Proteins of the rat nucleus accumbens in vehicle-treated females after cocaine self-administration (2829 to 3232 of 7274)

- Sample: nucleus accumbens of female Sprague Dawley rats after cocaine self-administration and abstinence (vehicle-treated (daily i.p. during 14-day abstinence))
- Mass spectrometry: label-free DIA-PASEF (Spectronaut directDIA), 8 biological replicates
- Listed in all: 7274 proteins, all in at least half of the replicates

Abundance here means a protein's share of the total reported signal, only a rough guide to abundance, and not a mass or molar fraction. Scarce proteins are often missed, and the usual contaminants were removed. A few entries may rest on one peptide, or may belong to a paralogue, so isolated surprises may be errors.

- Clybl, Citramalyl-CoA lyase, mitochondrial	62 ppm
- Trappc6b, Trafficking protein particle complex subunit 6B	62 ppm
- Mogs, Mannosyl-oligosaccharide glucosidase	62 ppm
- M6pr, Cation-dependent mannose-6-phosphate receptor	62 ppm
- Bub3, Mitotic checkpoint protein BUB3	61 ppm
- Grik2, Glutamate receptor ionotropic, kainate 2	61 ppm
- Plekha2, Pleckstrin homology domain containing A2	61 ppm
- Prph, Peripherin	61 ppm
- Ndrg3, Protein NDRG3	61 ppm
- Ndufaf2, NADH:ubiquinone oxidoreductase complex assembly factor 2	61 ppm
- M6pr-ps1, Mannose-6-phosphate receptor, cation dependent, pseudogene 1	61 ppm
- Cops2, COP9 signalosome complex subunit 2	61 ppm
- Cdc42ep4, CDC42 effector protein 4	61 ppm
- Amt, Aminomethyltransferase	61 ppm
- Neo1, Neogenin	61 ppm
- Me2, Malic enzyme	61 ppm
- Cbr3, Carbonyl reductase [NADPH] 3	61 ppm
- Ergic1, Endoplasmic reticulum-Golgi intermediate compartment protein	61 ppm
- Ndufb1, NADH dehydrogenase [ubiquinone] 1 beta subcomplex subunit 1	61 ppm
- Sec23ip, SEC23 interacting protein	61 ppm
- Lgals1, Galectin-1	61 ppm
- Tstd3, Thiosulfate sulfurtransferase like domain containing 3	61 ppm
- Cyp7b1, Cytochrome P450 family 7 subfamily B member 1	61 ppm
- Trnt1, tRNA nucleotidyl transferase 1	61 ppm
- Arhgap35, Rho GTPase-activating protein 35	61 ppm
- Enpp5, Ectonucleotide pyrophosphatase/phosphodiesterase family member 5	61 ppm
- Mfap1al1, Similar to microfibrillar-associated protein 1	61 ppm
- Klc4, Kinesin light chain 4	61 ppm
- Nap1l5, Nucleosome assembly protein 1-like 5	61 ppm
- Copg2, Coatomer subunit gamma	61 ppm
- Son, SON DNA and RNA binding protein	61 ppm
- Penk, Proenkephalin-A	61 ppm
- Ubqln1, Ubiquilin 1	61 ppm
- Kpna4, Karyopherin subunit alpha 4	61 ppm
- Skic8, Superkiller complex protein 8	61 ppm
- Camlg, Guided entry of tail-anchored proteins factor CAMLG	61 ppm
- Acsl4, Long-chain-fatty-acid--CoA ligase 4	61 ppm
- Gpcpd1, Glycerophosphocholine phosphodiesterase GPCPD1	61 ppm
- Tollip, Toll-interacting protein	61 ppm
- Lmcd1, LIM and cysteine-rich domains 1	61 ppm
- Eif1ax, Eukaryotic translation initiation factor 4C	61 ppm
- Timm17b, Translocase of inner mitochondrial membrane 17b	61 ppm
- Tmed8, Transmembrane p24 trafficking protein family member 8	61 ppm
- Ptprg, protein-tyrosine-phosphatase	61 ppm
- Rmnd1, Required for meiotic nuclear division 1 homolog	61 ppm
- mrpl11, Large ribosomal subunit protein uL11m	61 ppm
- Tmem11, Transmembrane protein 11, mitochondrial	61 ppm
- Ptrhd1, peptidyl-tRNA hydrolase	61 ppm
- Bphl, Biphenyl hydrolase like	61 ppm
- Lsm6, LSM6 homolog, U6 small nuclear RNA and mRNA degradation associated	61 ppm
- Ttc9, Tetratricopeptide repeat domain 9	60 ppm
- Unc13a, Unc-13 homolog A	60 ppm
- Dhrs1, Dehydrogenase/reductase 1	60 ppm
- Fundc2, FUN14 domain-containing protein 2	60 ppm
- Impdh1, Inosine-5'-monophosphate dehydrogenase 1	60 ppm
- C19h1orf198, Similar to human chromosome 1 open reading frame 198	60 ppm
- Rab12, Ras-related protein Rab-12	60 ppm
- Psph, Phosphoserine phosphatase	60 ppm
- Hdhd5, Haloacid dehalogenase like hydrolase domain containing 5	60 ppm
- Gas7, Growth arrest specific 7	60 ppm
- Cmbl, Carboxymethylenebutenolidase homolog	60 ppm
- Btf3l4, Transcription factor BTF3	60 ppm
- Ppp1r12b, Protein phosphatase 1 regulatory subunit	60 ppm
- Myh11, Myosin-11	60 ppm
- Micu3, Mitochondrial calcium uptake family, member 3	60 ppm
- Lpar1, Lysophosphatidic acid receptor 1	60 ppm
- Txndc12, Thioredoxin domain-containing protein 12	60 ppm
- Timm8a, Mitochondrial import inner membrane translocase subunit Tim8 A	60 ppm
- Baz1b, Bromodomain adjacent to zinc finger domain, 1B	60 ppm
- Dad1, Dolichyl-diphosphooligosaccharide--protein glycosyltransferase subunit DAD1	60 ppm
- Map9, Microtubule-associated protein 9	60 ppm
- Clip3, CAP-GLY domain containing linker protein 3	60 ppm
- Osbpl1a, Oxysterol-binding protein-related protein 1	60 ppm
- Gabra2, Gamma-aminobutyric acid receptor subunit alpha-2	60 ppm
- Vav3, Vav guanine nucleotide exchange factor 3	60 ppm
- Cdk18, Cyclin-dependent kinase 18	60 ppm
- Uba6, Ubiquitin-like modifier activating enzyme 6	60 ppm
- Arhgap21, Rho GTPase activating protein 21	60 ppm
- ENSRNOG00000064101, Aspartate aminotransferase, mitochondrial	60 ppm, detected in 7 of 8
- Usp15, Ubiquitin carboxyl-terminal hydrolase	60 ppm
- Mat2b, Methionine adenosyltransferase 2 subunit beta	60 ppm
- Tgfbrap1, Transforming growth factor, beta receptor associated protein 1	60 ppm
- Cul4a, Cullin 4A	60 ppm
- Vcam1, Vascular cell adhesion protein 1	60 ppm
- Lzts3, Leucine zipper tumor suppressor family member 3	60 ppm
- Kif15, Kinesin-like protein KIF15	60 ppm
- Erp44, Endoplasmic reticulum resident protein 44	60 ppm
- Cisd2, CDGSH iron-sulfur domain-containing protein 2	60 ppm
- G3bp1, G3BP stress granule assembly factor 1	60 ppm
- Sdc4, Syndecan-4	60 ppm
- Hook3, Hook microtubule-tethering protein 3	60 ppm
- Adam23, ADAM metallopeptidase domain 23	60 ppm
- Ap1s1, AP complex subunit sigma	60 ppm
- Myg1, MYG1 exonuclease	60 ppm
- Isoc1, Isochorismatase domain-containing protein 1	60 ppm
- Syndig1, Synapse differentiation-inducing gene protein 1	60 ppm
- Pvalb, Parvalbumin alpha	60 ppm
- Prpsap1, Phosphoribosyl pyrophosphate synthase-associated protein 1	59 ppm
- Dip2b, Disco-interacting protein 2 homolog B	59 ppm
- Apeh, Acylamino-acid-releasing enzyme	59 ppm
- Pls3, Plastin-3	59 ppm
- Usp24, ubiquitinyl hydrolase 1	59 ppm
- Itsn1, Intersectin 1	59 ppm
- Smap2, Small ArfGAP2	59 ppm
- Srgap2, SLIT-ROBO Rho GTPase-activating protein 2	59 ppm
- Rab8a, Ras-related protein Rab-8A	59 ppm
- Bag6, Large proline-rich protein BAG6	59 ppm
- Ctps1, CTP synthase	59 ppm
- Dock4, Dedicator of cytokinesis 4	59 ppm
- Aldh4a1, Delta-1-pyrroline-5-carboxylate dehydrogenase, mitochondrial	59 ppm
- Stim2, Stromal interaction molecule 2	59 ppm
- Prodh, Proline dehydrogenase	59 ppm
- Mt-nd2, NADH-ubiquinone oxidoreductase chain 2	59 ppm
- Slk, STE20-like serine/threonine-protein kinase	59 ppm
- Rps21, Small ribosomal subunit protein eS21	59 ppm
- Poldip2, DNA polymerase delta interacting protein 2	59 ppm
- Pon2, Serum paraoxonase/arylesterase 2	59 ppm
- Pde1c, Phosphodiesterase	59 ppm
- Klhl22, Kelch-like protein 22	59 ppm
- Prrc2a, Protein PRRC2A	59 ppm
- Exog, Exo/endonuclease G	59 ppm
- Srgap1, SLIT-ROBO Rho GTPase activating protein 1	59 ppm
- Tbce, Tubulin-specific chaperone E	59 ppm
- Plbd2, Putative phospholipase B-like 2	59 ppm
- Pars2, Probable proline--tRNA ligase, mitochondrial	59 ppm
- Pgk2, Phosphoglycerate kinase	59 ppm, detected in 7 of 8
- Trim32, RING-type E3 ubiquitin transferase	59 ppm
- P2ry1, P2Y purinoceptor 1	59 ppm
- Capn5, Calpain 5	59 ppm
- Fry, FRY microtubule binding protein	59 ppm
- Ddx42, RNA helicase	59 ppm
- Slc7a11, Solute carrier family 7 member 11	59 ppm
- Sdsl, Serine dehydratase-like	59 ppm
- Swap70, Switching B-cell complex subunit SWAP70	59 ppm
- Sez6l2, Seizure related 6 homolog like 2	59 ppm
- Nutf2, Nuclear transport factor 2	59 ppm
- Acadvl, Very long-chain specific acyl-CoA dehydrogenase, mitochondrial	59 ppm
- Slc14a1, Urea transporter 1	59 ppm
- Myo1b, Unconventional myosin-Ib	59 ppm
- Rab4a, Ras-related protein Rab-4A	59 ppm
- R3hdm2, R3H domain containing 2	59 ppm
- Rdh11, Retinol dehydrogenase 11	59 ppm
- Arfgef1, Brefeldin A-inhibited guanine nucleotide-exchange protein 1	58 ppm
- Astn1, Astrotactin 1	58 ppm
- Dbndd2, Sys1 golgi trafficking protein	58 ppm
- Msrb2, Methionine-R-sulfoxide reductase B2, mitochondrial	58 ppm
- Ndufaf5, Arginine-hydroxylase NDUFAF5, mitochondrial	58 ppm
- Dnajb14, DnaJ homolog subfamily B member 14	58 ppm
- Smpdl3b, Acid sphingomyelinase-like phosphodiesterase	58 ppm
- Mettl27, Methyltransferase like 27	58 ppm
- Elmo2, Engulfment and cell motility 2	58 ppm
- Oxsm, 3-oxoacyl-[acyl-carrier-protein] synthase, mitochondrial	58 ppm
- Ddx49, RNA helicase	58 ppm
- Sec24b, SEC24 homolog B, COPII coat complex component	58 ppm
- Vamp7, Vesicle-associated membrane protein 7	58 ppm
- Cbr1, Carbonyl reductase [NADPH] 1	58 ppm
- AABR07071101.1, glyceraldehyde-3-phosphate dehydrogenase (phosphorylating)	58 ppm
- Ampd3, AMP deaminase 3	58 ppm
- Slc5a3, Solute carrier family 5 member 3	58 ppm
- Nf1, Neurofibromin 1	58 ppm
- Ado, 2-aminoethanethiol dioxygenase	58 ppm
- Mtap, S-methyl-5'-thioadenosine phosphorylase	58 ppm
- Lingo1, Leucine-rich repeat and immunoglobulin-like domain-containing nogo receptor-interacting protein 1	58 ppm
- D2hgdh, D-2-hydroxyglutarate dehydrogenase, mitochondrial	58 ppm
- Ppil3, Peptidyl-prolyl cis-trans isomerase-like 3	58 ppm
- Pik3r2, Phosphoinositide-3-kinase regulatory subunit 2	58 ppm
- Ttc9b, Tetratricopeptide repeat domain 9B	58 ppm
- Mtres1, Mitochondrial transcription rescue factor 1	58 ppm
- Bpgm, Phosphoglycerate mutase	58 ppm
- Gpsm1, G-protein-signaling modulator 1	58 ppm
- Mrm3, Mitochondrial rRNA methyltransferase 3	58 ppm
- Rasa3, RAS p21 protein activator 3	58 ppm
- Pbxip1, Pre-B-cell leukemia transcription factor-interacting protein 1	58 ppm
- Hdac1, Histone deacetylase 1	58 ppm
- Zdhhc17, Palmitoyltransferase	58 ppm
- S1pr1, Sphingosine 1-phosphate receptor 1	58 ppm
- Scn3b, Sodium channel regulatory subunit beta-3	58 ppm
- Q63003, 5E5 antigen	58 ppm
- Nbr1, Next to BRCA1 gene 1 protein	58 ppm
- Stx6, Syntaxin-6	58 ppm
- Lypla1, Acyl-protein thioesterase 1	58 ppm
- Numa1, Nuclear mitotic apparatus protein 1	58 ppm
- Dnajc10, DnaJ homolog subfamily C member 10	58 ppm
- Cnot8, poly(A)-specific ribonuclease	57 ppm
- AABR07058366.1, glyceraldehyde-3-phosphate dehydrogenase (phosphorylating)	57 ppm, detected in 7 of 8
- Daam1, Dishevelled associated activator of morphogenesis 1	57 ppm
- Galns, N-acetylgalactosamine-6-sulfatase	57 ppm
- Mdga2, MAM domain containing glycosylphosphatidylinositol anchor 2	57 ppm
- Slc16a1, Monocarboxylate transporter 1	57 ppm
- Dlgap4, DLG associated protein 4	57 ppm
- Tmem168, Transmembrane protein 168	57 ppm, detected in 7 of 8
- Shc3, SHC-transforming protein 3	57 ppm
- Usp54, Ubiquitin carboxyl-terminal hydrolase 54	57 ppm
- Hp, Haptoglobin	57 ppm
- Dgka, Diacylglycerol kinase alpha	57 ppm
- Slc25a18, Mitochondrial glutamate carrier 2	57 ppm
- Mre11, Double-strand break repair protein MRE11	57 ppm
- Des, Desmin	57 ppm
- Serpina3c, Serine (or cysteine) proteinase inhibitor, clade A, member 3C	57 ppm, detected in 6 of 8
- Sike1, Suppressor of IKBKE 1	57 ppm
- Nt5e, 5'-nucleotidase	57 ppm
- Lrpap1, Alpha-2-macroglobulin receptor-associated protein	57 ppm
- Adpgk, ADP-dependent glucokinase	57 ppm
- Nup210, Nuclear pore membrane glycoprotein 210	57 ppm
- Rps17, Small ribosomal subunit protein eS17	57 ppm
- Map7, Microtubule-associated protein 7	57 ppm
- Nlrx1, NLR family member X1	57 ppm
- Sorbs2, Sorbin and SH3 domain containing 2	57 ppm
- Trappc8, Trafficking protein particle complex subunit 8	57 ppm
- Fhip2a, FHF complex subunit HOOK interacting protein 2A	57 ppm
- Mrps30, Mitochondrial ribosomal protein S30	57 ppm
- Cyp51a1, Lanosterol 14-alpha demethylase	57 ppm
- Zranb2, Zinc finger Ran-binding domain-containing protein 2	57 ppm
- Igfn1, Immunoglobulin-like and fibronectin type III domain containing 1	57 ppm
- Ctnnd1, Catenin delta 1	57 ppm
- Slc4a3, Anion exchange protein	57 ppm
- Mrps9, Mitochondrial ribosomal protein S9	57 ppm
- Spred1, Sprouty-related protein with EVH-1 domain 1	57 ppm
- Fam193b, Family with sequence similarity 193, member B	57 ppm
- Dmac2, Distal membrane-arm assembly complex protein 2	57 ppm
- Trim9, RING-type E3 ubiquitin transferase	57 ppm
- Snta1, Syntrophin, alpha 1	57 ppm
- Gfm1, Elongation factor G, mitochondrial	57 ppm
- Lrrn1, Leucine-rich repeat neuronal protein 1	57 ppm
- Shank2, SH3 and multiple ankyrin repeat domains protein 2	57 ppm
- Eif3i, Eukaryotic translation initiation factor 3 subunit I	57 ppm
- Pten, Phosphatidylinositol 3,4,5-trisphosphate 3-phosphatase and dual-specificity protein phosphatase PTEN	57 ppm
- Ica1, Islet cell autoantigen 1	56 ppm
- Hddc2, 5'-deoxynucleotidase HDDC2	56 ppm
- Esyt1, Extended synaptotagmin 1	56 ppm
- Wasf3, Wiskott-Aldrich syndrome protein family member	56 ppm
- Rab33b, RAB33B, member RAS oncogene family	56 ppm
- Slc4a1, Band 3 anion transport protein	56 ppm
- Cntn4, Contactin-4	56 ppm
- Grpel1, GrpE protein homolog 1, mitochondrial	56 ppm
- Sema4d, Semaphorin 4D	56 ppm
- Arhgef9, Rho guanine nucleotide exchange factor 9	56 ppm
- Rangap1, RAN GTPase activating protein 1	56 ppm
- Arc, Activity-regulated cytoskeleton-associated protein	56 ppm
- Ctps2, CTP synthase 2	56 ppm
- Rbx1, cullin-RING-type E3 NEDD8 transferase	56 ppm
- Zmpste24, CAAX prenyl protease	56 ppm
- Snrnp40, Small nuclear ribonucleoprotein U5 subunit 40	56 ppm
- Smchd1, Structural maintenance of chromosomes flexible hinge domain containing 1	56 ppm
- Fam185a, Family with sequence similarity 185, member A	56 ppm
- Rptor, Regulatory associated protein of MTOR, complex 1	56 ppm
- Lrfn3, Leucine-rich repeat and fibronectin type-III domain-containing protein 3	56 ppm
- Herc4, Probable E3 ubiquitin-protein ligase HERC4	56 ppm
- Pum1, Pumilio homolog 1	56 ppm
- Taok1, Serine/threonine-protein kinase TAO1	56 ppm
- Slc15a2, Solute carrier family 15 member 2	56 ppm
- Spr, Sepiapterin reductase	56 ppm
- Czib, CXXC motif containing zinc binding protein	56 ppm
- Hace1, E3 ubiquitin-protein ligase HACE1	56 ppm
- Ndufaf6, NADH dehydrogenase (ubiquinone) complex I, assembly factor 6	56 ppm
- Ccdc91, Coiled-coil domain-containing protein 91	56 ppm
- Psmb8, Proteasome subunit beta type-8	56 ppm
- Bri3bp, Bri3 binding protein	56 ppm
- Suox, sulfite oxidase	56 ppm
- Wdr44, WD repeat-containing protein 44	56 ppm
- Rcc1, Regulator of chromosome condensation	56 ppm
- Umps, Uridine 5'-monophosphate synthase	56 ppm
- Nudt21, Cleavage and polyadenylation specificity factor subunit 5	56 ppm
- Irgq, Immunity-related GTPase Q	56 ppm
- Kyat3, Kynurenine--oxoglutarate transaminase 3	56 ppm
- Aldh1l1, Cytosolic 10-formyltetrahydrofolate dehydrogenase	56 ppm
- Rftn2, Raftlin family member 2	56 ppm
- Fdps, Farnesyl pyrophosphate synthase	56 ppm
- Ccdc43, Coiled-coil domain-containing protein 43	56 ppm
- Ube2d1, Ubiquitin-conjugating enzyme E2 D1	56 ppm
- Wdfy3, WD repeat and FYVE domain containing 3	56 ppm
- Patl1, Protein PAT1 homolog 1	56 ppm
- Prmt5, Protein arginine N-methyltransferase 5	56 ppm
- Srpk2, non-specific serine/threonine protein kinase	55 ppm
- Pde8b, Phosphodiesterase	55 ppm
- Exoc8, Exocyst complex component 8	55 ppm
- Naxd, ATP-dependent (S)-NAD(P)H-hydrate dehydratase	55 ppm
- Arfgef2, Brefeldin A-inhibited guanine nucleotide-exchange protein 2	55 ppm
- Ralgapb, Ral GTPase activating protein non-catalytic subunit beta	55 ppm
- Golga4, Golgin subfamily A member 4	55 ppm
- Zw10, Centromere/kinetochore protein zw10 homolog	55 ppm
- Cldn5, Claudin-5	55 ppm
- Cyth1, Cytohesin-1	55 ppm
- ENSRNOG00000068856, glyceraldehyde-3-phosphate dehydrogenase (phosphorylating)	55 ppm
- Me1, Malic enzyme	55 ppm
- Mtmr12, Myotubularin-related protein 12	55 ppm
- Dctn5, Dynactin subunit 5	55 ppm
- Anapc5, Anaphase-promoting complex subunit 5	55 ppm
- Efr3a, EFR3 homolog A	55 ppm
- Plcd1, 1-phosphatidylinositol 4,5-bisphosphate phosphodiesterase delta-1	55 ppm
- Magohb, Mago homolog B, exon junction complex subunit	55 ppm
- Prkra, Interferon-inducible double-stranded RNA-dependent protein kinase activator A	55 ppm
- Rufy2, RUN and FYVE domain containing 2	55 ppm
- Ddx46, Probable ATP-dependent RNA helicase DDX46	55 ppm
- Gss, Glutathione synthetase	55 ppm
- Eif3d, Eukaryotic translation initiation factor 3 subunit D	55 ppm
- Kcnq2, Eukaryotic translation elongation factor 1 alpha 2	55 ppm
- Aip, AH receptor-interacting protein	55 ppm
- Sorcs1, Sortilin-related VPS10 domain containing receptor 1	55 ppm
- Eif2ak2, Interferon-induced, double-stranded RNA-activated protein kinase	55 ppm
- Hspbp1, Hsp70-binding protein 1	55 ppm
- Cpsf6, Cleavage and polyadenylation specificity factor subunit 6	55 ppm
- Selenof, Selenoprotein F	55 ppm
- Ptgr3, Prostaglandin reductase 3	55 ppm
- Hcfc1, Host cell factor 1	55 ppm
- Ppp1r21, Protein phosphatase 1 regulatory subunit 21	55 ppm
- Ap3s1, Adaptor related protein complex 3 subunit sigma 1	55 ppm
- Foxk1, Forkhead box K1	55 ppm
- Chgb, Secretogranin-1	55 ppm
- Pcbd1, Pterin-4-alpha-carbinolamine dehydratase	55 ppm
- Selenoo, Selenoprotein O	55 ppm
- Cmc1, COX assembly mitochondrial protein	55 ppm
- Arhgap26, Rho GTPase-activating protein 26	55 ppm
- Becn1, Beclin-1	55 ppm
- Commd9, COMM domain containing 9	55 ppm
- Dock9, Dedicator of cytokinesis 9	55 ppm
- Map7d1, MAP7 domain-containing protein 1	55 ppm
- Eif3g, Eukaryotic translation initiation factor 3 subunit G	55 ppm
- Smim12, Small integral membrane protein 12	55 ppm
- Impdh2, Inosine-5'-monophosphate dehydrogenase 2	55 ppm
- Aass, Alpha-aminoadipic semialdehyde synthase, mitochondrial	55 ppm
- Nmt2, Glycylpeptide N-tetradecanoyltransferase	55 ppm
- Stxbp6, Syntaxin binding protein 6	54 ppm
- Oplah, 5-oxoprolinase	54 ppm
- Siae, Sialate O-acetylesterase	54 ppm
- Ktn1, Kinectin 1	54 ppm
- Agl, Glycogen debranching enzyme	54 ppm
- Trappc5, Trafficking protein particle complex subunit 5	54 ppm
- Dennd10, DENN domain containing 10	54 ppm
- Mt-atp6, ATP synthase F(0) complex subunit a	54 ppm
- Hmgcll1, 3-hydroxy-3-methylglutaryl-CoA lyase, cytoplasmic	54 ppm
- Sart1, U4/U6.U5 tri-snRNP-associated protein 1	54 ppm
- Vps33a, Vacuolar protein sorting-associated protein 33A	54 ppm
- Rras2, RAS related 2	54 ppm
- Mrps34, Mitochondrial ribosomal protein S34	54 ppm
- Rae1, mRNA export factor	54 ppm
- Agrn, Agrin	54 ppm
- Ephb1, Ephrin type-B receptor 1	54 ppm
- Pik3c2a, Phosphatidylinositol-4-phosphate 3-kinase, catalytic subunit type 2 alpha	54 ppm
- Sdc3, Syndecan-3	54 ppm
- Pcnp, PEST proteolytic signal-containing nuclear protein	54 ppm
- Scn10a, Sodium channel protein type 10 subunit alpha	54 ppm
- Nudcd3, NudC domain containing 3	54 ppm
- Tbc1d5, TBC1 domain family, member 5	54 ppm
- Arfip1, ADP-ribosylation factor interacting protein 1	54 ppm
- Dap3, Small ribosomal subunit protein mS29	54 ppm
- F11r, Junctional adhesion molecule A	54 ppm
- Lzic, Protein LZIC	54 ppm
- Sar1a, Small COPII coat GTPase SAR1A	54 ppm
- Plekha5, Pleckstrin homology domain containing A5	54 ppm
- Arl15, ADP-ribosylation factor like GTPase 15	54 ppm
- Supt16h, FACT complex subunit	54 ppm
- ENSRNOG00000064086, Ig-like domain-containing protein	54 ppm
- Acbd6, Acyl-CoA-binding domain-containing protein 6	54 ppm
- Hsp90ab1-ps13, Heat shock protein 90 alpha family class B member 1, pseudogene 13	54 ppm
- Gpalpp1, GPALPP motifs-containing protein 1	54 ppm
- Emc3, ER membrane protein complex subunit 3	54 ppm
- Lclat1, Lysocardiolipin acyltransferase 1	54 ppm
- Map6d1, MAP6 domain containing 1	54 ppm
- Col6a2, Collagen type VI alpha 2 chain	54 ppm
- C9h2orf69, Similar to CG31122-PA	54 ppm
- Pnkd, PNKD metallo-beta-lactamase domain containing	54 ppm
- Fam171b, Family with sequence similarity 171, member B	54 ppm
- Fdxr, NADPH:adrenodoxin oxidoreductase, mitochondrial	53 ppm
- Ttc5, Tetratricopeptide repeat protein 5	53 ppm
- Hnrnpll, Heterogeneous nuclear ribonucleoprotein L-like	53 ppm
- Chid1, Chitinase domain-containing protein 1	53 ppm
- Metap2, Methionine aminopeptidase 2	53 ppm
- Mrps35, Mitochondrial ribosomal protein S35	53 ppm
- Ubl7, Ubiquitin-like 7	53 ppm
- Cald1, Non-muscle caldesmon	53 ppm
- Ostc, Oligosaccharyltransferase complex subunit OSTC	53 ppm
- Dpp9, dipeptidyl-peptidase IV	53 ppm
- Ranbp6, RAN binding protein 6	53 ppm
- Eif3h, Eukaryotic translation initiation factor 3 subunit H	53 ppm
- Nudt4, Diphosphoinositol polyphosphate phosphohydrolase 2	53 ppm
- Erc1, ELKS/Rab6-interacting/CAST family member 1	53 ppm
- Mfsd6, Major facilitator superfamily domain containing 6	53 ppm
- Mrps28, Mitochondrial ribosomal protein S28	53 ppm
- Mindy2, Ubiquitin carboxyl-terminal hydrolase	53 ppm
- Igf2r, Insulin-like growth factor 2 receptor	53 ppm
- Gpc1, Glypican-1	53 ppm
- Srsf6, Serine/arginine-rich splicing factor 6	53 ppm
- Rmdn1, Regulator of microtubule dynamics protein 1	53 ppm
- Plekho2, Pleckstrin homology domain containing O2	53 ppm
- Wrn, DNA 3'-5' helicase	53 ppm, detected in 6 of 8
- Nprl3, GATOR complex protein NPRL3	53 ppm
- Gapdhl2, glyceraldehyde-3-phosphate dehydrogenase (phosphorylating)	53 ppm
- Tmem14c, Transmembrane protein 14C	53 ppm
- Trim3, RING-type E3 ubiquitin transferase	53 ppm
- Rps24, Small ribosomal subunit protein eS24	53 ppm
- Srrm1, Serine and arginine repetitive matrix 1	53 ppm
- Prune1, Exopolyphosphatase PRUNE1	53 ppm
- Vtn, Aa1018	53 ppm
- ENSRNOG00000062500, thioredoxin-dependent peroxiredoxin	53 ppm
- Tln1, Talin 1	53 ppm
- Npl, N-acetylneuraminate lyase	53 ppm
- Rilpl1, RILP-like protein 1	53 ppm
- Epb41l5, Band 4.1-like protein 5	53 ppm
- Tbc1d23, TBC1 domain family member 23	53 ppm
- Col6a1, Collagen type VI alpha 1 chain	53 ppm
- Evl, Ena/VASP-like protein	53 ppm
- Abcd3, ATP-binding cassette sub-family D member 3	53 ppm
- Atp1a4, Sodium/potassium-transporting ATPase subunit alpha-4	53 ppm